Proteins co-purifying with FLAG-tagged SH3KBP1 (CIN85) from human HKE3 colorectal cancer cells

FLAG-tagged SH3KBP1, also called CIN85, was expressed in HKE3 cells and pulled down with anti-FLAG beads. It was compared with anti-FLAG pull-downs from empty-vector cells. HKE3 is an HCT116 derivative in which the mutant KRAS G13D allele was disrupted, though this study finds it still expresses low, non-transforming levels of mutant KRAS. CIN85 is an adaptor with three SH3 domains that works with the ubiquitin ligase CBL in endocytosis and downregulation of activated EGFR.

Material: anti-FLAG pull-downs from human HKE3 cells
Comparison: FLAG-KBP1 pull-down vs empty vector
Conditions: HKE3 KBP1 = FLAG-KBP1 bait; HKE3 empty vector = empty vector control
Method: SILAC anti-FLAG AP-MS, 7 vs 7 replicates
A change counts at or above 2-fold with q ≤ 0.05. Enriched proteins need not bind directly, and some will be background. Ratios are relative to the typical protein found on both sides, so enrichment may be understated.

Of 625 proteins compared, 26 were enriched.

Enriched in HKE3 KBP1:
{"symbol": "RIN1/TOGARAM1/BLOC1S3", "protein": "Ras and Rab interactor 1", "fold change": "140-fold", "replicates agreeing": "6/6"}
{"symbol": "CD2AP", "protein": "CD2-associated protein", "fold change": "39-fold", "replicates agreeing": "7/7"}
{"symbol": "SH3KBP1", "protein": "SH3 domain-containing kinase-binding protein 1", "fold change": "37-fold", "replicates agreeing": "7/7"}
{"symbol": "MICALL1", "protein": "MICAL-like protein 1", "fold change": "29-fold", "replicates agreeing": "5/5"}
{"symbol": "CAPZA1", "protein": "F-actin-capping protein subunit alpha-1", "fold change": "28-fold", "replicates agreeing": "7/7"}
{"symbol": "SH3BP1", "protein": "SH3 domain-binding protein 1", "fold change": "27-fold", "replicates agreeing": "7/7"}
{"symbol": "CAPZA2", "protein": "F-actin-capping protein subunit alpha-2", "fold change": "26-fold", "replicates agreeing": "7/7"}
{"symbol": "CBL", "protein": "E3 ubiquitin-protein ligase CBL", "fold change": "24-fold", "replicates agreeing": "3/3"}
{"symbol": "ARAP1", "protein": "Arf-GAP with Rho-GAP domain, ANK repeat and PH domain-containing protein 1", "fold change": "22-fold", "replicates agreeing": "7/7"}
{"symbol": "ARHGAP17", "protein": "Rho GTPase-activating protein 17", "fold change": "20-fold", "replicates agreeing": "7/7"}
{"symbol": "USP27X", "protein": "Ubiquitin carboxyl-terminal hydrolase 27", "fold change": "19-fold", "replicates agreeing": "3/3"}
{"symbol": "RTKN2", "protein": "Rhotekin-2", "fold change": "17-fold", "replicates agreeing": "3/3"}
{"symbol": "ASAP1", "protein": "Arf-GAP with SH3 domain, ANK repeat and PH domain-containing protein 1", "fold change": "17-fold", "replicates agreeing": "7/7"}
{"symbol": "CAPZB", "protein": "F-actin-capping protein subunit beta", "fold change": "15-fold", "replicates agreeing": "7/7"}
{"symbol": "SYNJ2", "protein": "Synaptojanin-2", "fold change": "14-fold", "replicates agreeing": "7/7"}
{"symbol": "ARAP3", "protein": "Arf-GAP with Rho-GAP domain, ANK repeat and PH domain-containing protein 3", "fold change": "11-fold", "replicates agreeing": "5/5"}
{"symbol": "ASAP2", "protein": "Arf-GAP with SH3 domain, ANK repeat and PH domain-containing protein 2", "fold change": "7.2-fold", "replicates agreeing": "7/7"}
{"symbol": "WDR26", "protein": "WD repeat-containing protein 26", "fold change": "3.8-fold", "replicates agreeing": "4/4"}
{"symbol": "GRN", "protein": "Progranulin", "fold change": "3.2-fold", "replicates agreeing": "3/3"}
{"symbol": "HSPA5", "protein": "Endoplasmic reticulum chaperone BiP", "fold change": "2.8-fold", "replicates agreeing": "7/7"}
{"symbol": "HSPA9", "protein": "Stress-70 protein, mitochondrial", "fold change": "2.7-fold", "replicates agreeing": "7/7"}
{"symbol": "DPP7", "protein": "Dipeptidyl peptidase 2", "fold change": "2.4-fold", "replicates agreeing": "6/6"}
{"symbol": "BCLAF1", "protein": "Bcl-2-associated transcription factor 1", "fold change": "2.3-fold", "replicates agreeing": "5/5"}
{"symbol": "THRAP3", "protein": "Thyroid hormone receptor-associated protein 3", "fold change": "2.2-fold", "replicates agreeing": "5/5"}
{"symbol": "MT2A/MT1G/MT1X/…", "protein": "Metallothionein-2", "fold change": "2.1-fold", "replicates agreeing": "4/4"}
{"symbol": "HSPA6/HSPA7", "protein": "Heat shock 70 kDa protein 6", "fold change": "2-fold", "replicates agreeing": "6/6"}

Many partners are known CIN85 binders, such as CBL, its paralog CD2AP, ASAP1, ARAP1, SYNJ2, ARHGAP17 and SH3BP1. The capping protein subunits (CAPZA1, CAPZA2, CAPZB) are expected, since CIN85 and CD2AP bind capping protein directly. Chaperones and other abundant proteins near the bottom of the list are only weakly enriched.